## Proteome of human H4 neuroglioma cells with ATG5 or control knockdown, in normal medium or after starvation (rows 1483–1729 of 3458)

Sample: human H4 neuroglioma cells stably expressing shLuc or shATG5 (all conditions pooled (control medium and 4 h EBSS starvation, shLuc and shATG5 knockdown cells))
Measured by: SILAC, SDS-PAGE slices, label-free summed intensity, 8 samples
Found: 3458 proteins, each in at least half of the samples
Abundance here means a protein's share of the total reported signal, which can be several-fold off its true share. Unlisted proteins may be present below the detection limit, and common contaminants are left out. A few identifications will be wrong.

Rank	Gene	Accession	Description	Amount (ppm)	Detected in
1483	PYGB	P11216	Glycogen phosphorylase, brain form	41	8/8
1484	ME2	P23368	NAD-dependent malic enzyme, mitochondrial	41	8/8
1485	IDE	P14735	Insulin-degrading enzyme	41	8/8
1486	CDKN2A	P42771	Cyclin-dependent kinase inhibitor 2A	41	8/8
1487	TMEM205	Q6UW68	Transmembrane protein 205	41	8/8
1488	ARFIP2	P53365	Arfaptin-2	41	8/8
1489	GRB2	P62993	Growth factor receptor-bound protein 2	41	8/8
1490	TRNT1	Q96Q11	CCA tRNA nucleotidyltransferase 1, mitochondrial	41	8/8
1491	CYFIP1	Q7L576	Cytoplasmic FMR1-interacting protein 1	41	8/8
1492	COX7A2	P14406	Cytochrome c oxidase subunit 7A2, mitochondrial	41	8/8
1493	ARPC5L	Q9BPX5	Actin-related protein 2/3 complex subunit 5-like protein	41	8/8
1494	QDPR	P09417	Dihydropteridine reductase	41	8/8
1495	CTSZ	Q9UBR2	Cathepsin Z	41	8/8
1496	DBN1	Q16643	Drebrin	41	8/8
1497	MCU	Q8NE86	Calcium uniporter protein, mitochondrial	40	8/8
1498	CYP1B1	Q16678	Cytochrome P450 1B1	40	8/8
1499	TRIP10	Q15642	Cdc42-interacting protein 4	40	8/8
1500	SNX5	Q9Y5X3	Sorting nexin-5	40	8/8
1501	CALD1	Q05682	Caldesmon	40	8/8
1502	TIA1	P31483	Cytotoxic granule associated RNA binding protein TIA1	40	8/8
1503	TBL2	Q9Y4P3	Transducin beta-like protein 2	40	8/8
1504	EIF2B4	Q9UI10	Translation initiation factor eIF2B subunit delta	40	8/8
1505	ARF6	P62330	ADP-ribosylation factor 6	40	8/8
1506	CD47	Q08722	Leukocyte surface antigen CD47	40	8/8
1507	RAE1	P78406	mRNA export factor RAE1	40	8/8
1508	MRPS22	P82650	Small ribosomal subunit protein mS22	40	8/8
1509	CLPB	Q9H078	Mitochondrial disaggregase	40	8/8
1510	ZRANB2	O95218	Zinc finger Ran-binding domain-containing protein 2	40	8/8
1511	VPS33B	Q9H267	Vacuolar protein sorting-associated protein 33B	40	7/8
1512	ARHGAP18	Q8N392	Rho GTPase-activating protein 18	40	8/8
1513	PDE12	Q6L8Q7	2',5'-phosphodiesterase 12	40	8/8
1514	CSTF2	P33240	Cleavage stimulation factor subunit 2	40	8/8
1515	PFKL	P17858	ATP-dependent 6-phosphofructokinase, liver type	40	8/8
1516	AIP	O00170	AH receptor-interacting protein	40	8/8
1517	CAPN2	P17655	Calpain-2 catalytic subunit	39	8/8
1518	PFDN6	O15212	Prefoldin subunit 6	39	8/8
1519	FN3KRP	Q9HA64	Ketosamine-3-kinase	39	8/8
1520	PIN1	Q13526	Peptidyl-prolyl cis-trans isomerase NIMA-interacting 1	39	8/8
1521	OCIAD1	Q9NX40	OCIA domain-containing protein 1	39	8/8
1522	TUBG1/TUBG2	P23258	Tubulin gamma-1 chain	39	8/8
1523	ELAC2	Q9BQ52	Zinc phosphodiesterase ELAC protein 2	39	8/8
1524	OXA1L	Q15070	Mitochondrial inner membrane protein OXA1L	39	8/8
1525	MRPL15	Q9P015	Large ribosomal subunit protein uL15m	39	8/8
1526	ACO1	P21399	Cytoplasmic aconitate hydratase	39	8/8
1527	CNOT1	A5YKK6	CCR4-NOT transcription complex subunit 1	39	8/8
1528	BTF3L4	Q96K17	Transcription factor BTF3 homolog 4	39	8/8
1529	DHRS4	Q9BTZ2	Dehydrogenase/reductase SDR family member 4	39	8/8
1530	SERPINB5	P36952	Serpin B5	39	8/8
1531	IDH3G	P51553	Isocitrate dehydrogenase [NAD] subunit gamma, mitochondrial	38	8/8
1532	RRM2	P31350	Ribonucleoside-diphosphate reductase subunit M2	38	8/8
1533	SHMT1	P34896	Serine hydroxymethyltransferase, cytosolic	38	8/8
1534	EMC2	Q15006	ER membrane protein complex subunit 2	38	8/8
1535	DIABLO	Q9NR28	Diablo IAP-binding mitochondrial protein	38	8/8
1536	YTHDF2	Q9Y5A9	YTH domain-containing family protein 2	38	8/8
1537	WDR5	P61964	WD repeat-containing protein 5	38	8/8
1538	WDR18	Q9BV38	WD repeat-containing protein 18	38	8/8
1539	RAB3GAP2	Q9H2M9	Rab3 GTPase-activating protein non-catalytic subunit	38	8/8
1540	GHITM	Q9H3K2	Growth hormone-inducible transmembrane protein	38	8/8
1541	LSM8	O95777	U6 snRNA-associated Sm-like protein LSm8	38	8/8
1542	LAMP2	P13473	Lysosome-associated membrane glycoprotein 2	38	8/8
1543	ATP6V1G1	O75348	V-type proton ATPase subunit G 1	38	8/8
1544	ATP5MK	Q96IX5	ATP synthase F(0) complex subunit k, mitochondrial	38	8/8
1545	VPS4A	Q9UN37	Vacuolar protein sorting-associated protein 4A	38	8/8
1546	TEX10	Q9NXF1	Testis-expressed protein 10	38	8/8
1547	UBE2V1	Q13404	Ubiquitin-conjugating enzyme E2 variant 1	38	8/8
1548	H1-4	P10412	Histone H1.4	38	8/8
1549	GSTT2B/GSTT2	P0CG30	Glutathione S-transferase theta-2B	38	8/8
1550	OXSR1	O95747	Serine/threonine-protein kinase OSR1	37	8/8
1551	EIF2B5	Q13144	Translation initiation factor eIF2B subunit epsilon	37	8/8
1552	KYAT3	Q6YP21	Kynurenine--oxoglutarate transaminase 3	37	8/8
1553	CCDC43	Q96MW1	Coiled-coil domain-containing protein 43	37	8/8
1554	GSDME	O60443	Gasdermin-E	37	8/8
1555	ATP6V1E1	P36543	V-type proton ATPase subunit E 1	37	8/8
1556	DRG2	P55039	Developmentally-regulated GTP-binding protein 2	37	8/8
1557	PREP	P48147	Prolyl endopeptidase	37	8/8
1558	DENR	O43583	Density-regulated protein	37	8/8
1559	DPH5	Q9H2P9	Diphthine methyl ester synthase	37	8/8
1560	S100A8	P05109	Protein S100-A8	37	8/8
1561	CBX3	Q13185	Chromobox protein homolog 3	37	8/8
1562	CRKL	P46109	Crk-like protein	37	8/8
1563	GOLT1B	Q9Y3E0	Vesicle transport protein GOT1B	37	8/8
1564	TNKS1BP1	Q9C0C2	182 kDa tankyrase-1-binding protein	37	8/8
1565	IFITM3/IFITM1/IFITM2	Q01628	Interferon-induced transmembrane protein 3	37	8/8
1566	STX4	Q12846	Syntaxin-4	37	8/8
1567	UBQLN2	Q9UHD9	Ubiquilin-2	37	8/8
1568	SRPRA	P08240	Signal recognition particle receptor subunit alpha	37	8/8
1569	MLEC	Q14165	Malectin	37	8/8
1570	SDHC	Q99643	Succinate dehydrogenase cytochrome b560 subunit, mitochondrial	37	8/8
1571	ADSS2	P30520	Adenylosuccinate synthetase isozyme 2	36	8/8
1572	DCTPP1	Q9H773	dCTP pyrophosphatase 1	36	8/8
1573	RBM4/RBM4B	Q9BWF3	RNA-binding protein 4	36	8/8
1574	RPP30	P78346	Ribonuclease P protein subunit p30	36	8/8
1575	CAV1	Q03135	Caveolin-1	36	8/8
1576	UQCR10	Q9UDW1	Cytochrome b-c1 complex subunit 9	36	8/8
1577	CDA	P32320	Cytidine deaminase	36	8/8
1578	SRP19	P09132	Signal recognition particle 19 kDa protein	36	8/8
1579	EBNA1BP2	Q99848	Probable rRNA-processing protein EBP2	36	8/8
1580	KIFBP	Q96EK5	KIF-binding protein	36	8/8
1581	GLRX5	Q86SX6	Glutaredoxin-related protein 5, mitochondrial	36	8/8
1582	ICAM1	P05362	Intercellular adhesion molecule 1	36	8/8
1583	SEC23B	Q15437	Protein transport protein Sec23B	35	8/8
1584	TRAPPC3	O43617	Trafficking protein particle complex subunit 3	35	8/8
1585	GRIPAP1	Q4V328	GRIP1-associated protein 1	35	8/8
1586	ABCF3	Q9NUQ8	ATP-binding cassette sub-family F member 3	35	8/8
1587	COPS5	Q92905	COP9 signalosome complex subunit 5	35	8/8
1588	BCCIP	Q9P287	BRCA2 and CDKN1A-interacting protein	35	8/8
1589	CYB5R1	Q9UHQ9	NADH-cytochrome b5 reductase 1	35	8/8
1590	SLC30A1	Q9Y6M5	Proton-coupled zinc antiporter SLC30A1	35	8/8
1591	DNAJC8	O75937	DnaJ homolog subfamily C member 8	35	8/8
1592	GCSH	P23434	Glycine cleavage system H protein, mitochondrial	35	8/8
1593	BST2	Q10589	Bone marrow stromal antigen 2	35	8/8
1594	HIGD1A	Q9Y241	HIG1 domain family member 1A, mitochondrial	35	8/8
1595	RPE	Q96AT9	Ribulose-phosphate 3-epimerase	35	8/8
1596	NOP58	Q9Y2X3	Nucleolar protein 58	35	8/8
1597	EXOSC3	Q9NQT5	Exosome complex component RRP40	35	8/8
1598	PKN2	Q16513	Serine/threonine-protein kinase N2	34	8/8
1599	CRK	P46108	Adapter molecule crk	34	8/8
1600	AKR7A2	O43488	Aflatoxin B1 aldehyde reductase member 2	34	8/8
1601	SPTLC1	O15269	Serine palmitoyltransferase 1	34	8/8
1602	ARL8B	Q9NVJ2	ADP-ribosylation factor-like protein 8B	34	8/8
1603	KLC1	Q07866	Kinesin light chain 1	34	8/8
1604	SDCBP	O00560	Syntenin-1	34	8/8
1605	DNPEP	Q9ULA0	Aspartyl aminopeptidase	34	8/8
1606	RFC2	P35250	Replication factor C subunit 2	34	8/8
1607	NOP56	O00567	Nucleolar protein 56	34	8/8
1608	TIMM13	Q9Y5L4	Mitochondrial import inner membrane translocase subunit Tim13	34	8/8
1609	NUP133	Q8WUM0	Nuclear pore complex protein Nup133	34	8/8
1610	BCAS2	O75934	Pre-mRNA-splicing factor SPF27	34	8/8
1611	MRPS7	Q9Y2R9	Small ribosomal subunit protein uS7m	34	8/8
1612	NFS1	Q9Y697	Cysteine desulfurase	34	8/8
1613	IPO11	Q9UI26	Importin-11	34	8/8
1614	PPP2R5E	Q16537	Serine/threonine-protein phosphatase 2A 56 kDa regulatory subunit epsilon isoform	33	8/8
1615	AAAS	Q9NRG9	Aladin	33	8/8
1616	MRPL9	Q9BYD2	Large ribosomal subunit protein bL9m	33	8/8
1617	LYPLA2	O95372	Acyl-protein thioesterase 2	33	8/8
1618	PRSS56	P0CW18	Serine protease 56	33	8/8
1619	SNRPG/SNRPGP15	P62308	Small nuclear ribonucleoprotein G	33	8/8
1620	NADK2	Q4G0N4	NAD kinase 2, mitochondrial	33	8/8
1621	WNK1	Q9H4A3	Serine/threonine-protein kinase WNK1	33	8/8
1622	RAB18	Q9NP72	Ras-related protein Rab-18	33	8/8
1623	MAP2K1	Q02750	Dual specificity mitogen-activated protein kinase kinase 1	33	8/8
1624	UBXN1	Q04323	UBX domain-containing protein 1	33	8/8
1625	PLD3	Q8IV08	5'-3' exonuclease PLD3	33	8/8
1626	SART1	O43290	U4/U6.U5 tri-snRNP-associated protein 1	33	8/8
1627	OTULIN	Q96BN8	Ubiquitin thioesterase otulin	33	8/8
1628	TMEM167A	Q8TBQ9	Protein kish-A	33	8/8
1629	PYCR2	Q96C36	Pyrroline-5-carboxylate reductase 2	33	8/8
1630	PSIP1	O75475	PC4 and SFRS1-interacting protein	33	8/8
1631	EBP	Q15125	3-beta-hydroxysteroid-Delta(8),Delta(7)-isomerase	33	8/8
1632	NDUFA13	Q9P0J0	NADH dehydrogenase [ubiquinone] 1 alpha subcomplex subunit 13	33	8/8
1633	CLPTM1L	Q96KA5	Lipid scramblase CLPTM1L	32	8/8
1634	ACOX1	Q15067	Peroxisomal acyl-coenzyme A oxidase 1	32	8/8
1635	PPIL1	Q9Y3C6	Peptidyl-prolyl cis-trans isomerase-like 1	32	8/8
1636	DCTN3	O75935	Dynactin subunit 3	32	8/8
1637	LSM4	Q9Y4Z0	U6 snRNA-associated Sm-like protein LSm4	32	8/8
1638	NTMT1	Q9BV86	N-terminal Xaa-Pro-Lys N-methyltransferase 1	32	8/8
1639	MRRF	Q96E11	Ribosome-recycling factor, mitochondrial	32	8/8
1640	FKBP5	Q13451	Peptidyl-prolyl cis-trans isomerase FKBP5	32	8/8
1641	CARHSP1	Q9Y2V2	Calcium-regulated heat-stable protein 1	32	8/8
1642	MRPL21	Q7Z2W9	Large ribosomal subunit protein bL21m	32	8/8
1643	BID	P55957	BH3-interacting domain death agonist	32	8/8
1644	PPP6C	O00743	Serine/threonine-protein phosphatase 6 catalytic subunit	32	8/8
1645	UBA5	Q9GZZ9	Ubiquitin-like modifier-activating enzyme 5	32	8/8
1646	ABCG2	Q9UNQ0	Broad substrate specificity ATP-binding cassette transporter ABCG2	32	8/8
1647	ARFGAP1	Q8N6T3	ADP-ribosylation factor GTPase-activating protein 1	32	8/8
1648	IPO8	O15397	Importin-8	32	8/8
1649	ALDH1B1	P30837	Aldehyde dehydrogenase X, mitochondrial	32	8/8
1650	LRRC40	Q9H9A6	Leucine-rich repeat-containing protein 40	32	8/8
1651	DDX18	Q9NVP1	ATP-dependent RNA helicase DDX18	32	8/8
1652	PPP1CC	P36873	Serine/threonine-protein phosphatase PP1-gamma catalytic subunit	32	8/8
1653	PABPN1/BCL2L2	Q86U42	Polyadenylate-binding protein 2	32	8/8
1654	SUCLG1	P53597	Succinate--CoA ligase [ADP/GDP-forming] subunit alpha, mitochondrial	32	8/8
1655	MRPL19	P49406	Large ribosomal subunit protein bL19m	32	8/8
1656	RBX1	P62877	E3 ubiquitin-protein ligase RBX1	31	8/8
1657	LSM6	P62312	U6 snRNA-associated Sm-like protein LSm6	31	8/8
1658	SYNJ2BP	P57105	Synaptojanin-2-binding protein	31	8/8
1659	NUDCD2	Q8WVJ2	NudC domain-containing protein 2	31	8/8
1660	SNRNP40	Q96DI7	U5 small nuclear ribonucleoprotein 40 kDa protein	31	8/8
1661	NIT1	Q86X76	Deaminated glutathione amidase	31	8/8
1662	RAB35	Q15286	Ras-related protein Rab-35	31	8/8
1663	POLE3	Q9NRF9	DNA polymerase epsilon subunit 3	31	8/8
1664	NAPG	Q99747	Gamma-soluble NSF attachment protein	31	8/8
1665	TIMM23/TIMM23B	O14925	Mitochondrial import inner membrane translocase subunit Tim23	31	8/8
1666	PRKAR1A	P10644	cAMP-dependent protein kinase type I-alpha regulatory subunit	31	8/8
1667	GMPR2	Q9P2T1	GMP reductase 2	31	8/8
1668	SNRPB2	P08579	U2 small nuclear ribonucleoprotein B''	31	8/8
1669	EIF2B3	Q9NR50	Translation initiation factor eIF2B subunit gamma	31	8/8
1670	RALB	P11234	Ras-related protein Ral-B	31	8/8
1671	MRPS23	Q9Y3D9	Small ribosomal subunit protein mS23	31	8/8
1672	NDUFAF3	Q9BU61	NADH dehydrogenase [ubiquinone] 1 alpha subcomplex assembly factor 3	31	8/8
1673	OSTC/NXNL2	Q9NRP0	Oligosaccharyltransferase complex subunit OSTC	31	8/8
1674	ARMT1	Q9H993	Damage-control phosphatase ARMT1	31	8/8
1675	SPCS3	P61009	Signal peptidase complex subunit 3	31	8/8
1676	LAMTOR1	Q6IAA8	Ragulator complex protein LAMTOR1	31	8/8
1677	LARP4	Q71RC2	La-related protein 4	31	8/8
1678	ADGB	Q8N7X0	Androglobin	31	8/8
1679	GBF1	Q92538	Golgi-specific brefeldin A-resistance guanine nucleotide exchange factor 1	31	8/8
1680	CRIP2	P52943	Cysteine-rich protein 2	31	8/8
1681	POLR1C	O15160	DNA-directed RNA polymerases I and III subunit RPAC1	30	8/8
1682	SEC16A	O15027	Protein transport protein Sec16A	30	8/8
1683	M6PR	P20645	Cation-dependent mannose-6-phosphate receptor	30	8/8
1684	SLC7A1	P30825	High affinity cationic amino acid transporter 1	30	8/8
1685	PDLIM7	Q9NR12	PDZ and LIM domain protein 7	30	8/8
1686	PXDN	Q92626	Peroxidasin homolog	30	8/8
1687	ISOC2	Q96AB3	Isochorismatase domain-containing protein 2	30	8/8
1688	FAM136A	Q96C01	Protein FAM136A	30	8/8
1689	NUP43	Q8NFH3	Nucleoporin Nup43	30	8/8
1690	DDX20	Q9UHI6	Probable ATP-dependent RNA helicase DDX20	30	8/8
1691	ACSL4	O60488	Long-chain-fatty-acid--CoA ligase 4	30	8/8
1692	RAP1GDS1	P52306	Rap1 GTPase-GDP dissociation stimulator 1	30	8/8
1693	CTNND1	O60716	Catenin delta-1	29	8/8
1694	DNAJC19	Q96DA6	Mitochondrial import inner membrane translocase subunit TIM14	29	8/8
1695	CLNS1A	P54105	Methylosome subunit pICln	29	8/8
1696	NLN	Q9BYT8	Neurolysin, mitochondrial	29	8/8
1697	GTF2F1	P35269	General transcription factor IIF subunit 1	29	8/8
1698	QNG1	Q5T6V5	Queuosine 5'-phosphate N-glycosylase/hydrolase	29	8/8
1699	ZNF622	Q969S3	Cytoplasmic 60S subunit biogenesis factor ZNF622	29	8/8
1700	PCDHB6	Q9Y5E3	Protocadherin beta-6	29	8/8
1701	HIBCH	Q6NVY1	3-hydroxyisobutyryl-CoA hydrolase, mitochondrial	29	8/8
1702	PRPF31	Q8WWY3	U4/U6 small nuclear ribonucleoprotein Prp31	29	8/8
1703	UBA3	Q8TBC4	NEDD8-activating enzyme E1 catalytic subunit	29	8/8
1704	H3BN98	H3BN98	40S ribosomal protein S15a	29	8/8
1705	NUDCD1	Q96RS6	NudC domain-containing protein 1	29	8/8
1706	RRP12	Q5JTH9	RRP12-like protein	29	8/8
1707	GLUL	P15104	Glutamine synthetase	29	8/8
1708	AP2M1	Q96CW1	AP-2 complex subunit mu	29	8/8
1709	TJP2	Q9UDY2	Tight junction protein 2	29	8/8
1710	DDX24	Q9GZR7	ATP-dependent RNA helicase DDX24	29	8/8
1711	HACD2	Q6Y1H2	Very-long-chain (3R)-3-hydroxyacyl-CoA dehydratase 2	29	8/8
1712	DBNL	Q9UJU6	Drebrin-like protein	29	8/8
1713	SLC1A4	P43007	Neutral amino acid transporter A	29	8/8
1714	PITPNA	Q00169	Phosphatidylinositol transfer protein alpha isoform	29	8/8
1715	EMC7	Q9NPA0	Endoplasmic reticulum membrane protein complex subunit 7	29	8/8
1716	DNAJC3	Q13217	DnaJ homolog subfamily C member 3	29	8/8
1717	PRIM2	P49643	DNA primase large subunit	29	8/8
1718	SMNDC1	O75940	Survival of motor neuron-related-splicing factor 30	29	8/8
1719	NUP107	P57740	Nuclear pore complex protein Nup107	29	8/8
1720	GALK1	P51570	Galactokinase	29	8/8
1721	POLDIP2	Q9Y2S7	Polymerase delta-interacting protein 2	29	8/8
1722	PFKFB2	O60825	6-phosphofructo-2-kinase/fructose-2,6-bisphosphatase 2	29	8/8
1723	NDUFAF2	Q8N183	NADH dehydrogenase [ubiquinone] 1 alpha subcomplex assembly factor 2	29	8/8
1724	RDH14	Q9HBH5	Retinol dehydrogenase 14	29	8/8
1725	SCARB1	Q8WTV0	Scavenger receptor class B member 1	29	8/8
1726	MAGEB2	O15479	Melanoma-associated antigen B2	29	8/8
1727	GPRC5A	Q8NFJ5	Retinoic acid-induced protein 3	28	8/8
1728	LPCAT1	Q8NF37	Lysophosphatidylcholine acyltransferase 1	28	8/8
1729	UCK2	Q9BZX2	Uridine-cytidine kinase 2	28	8/8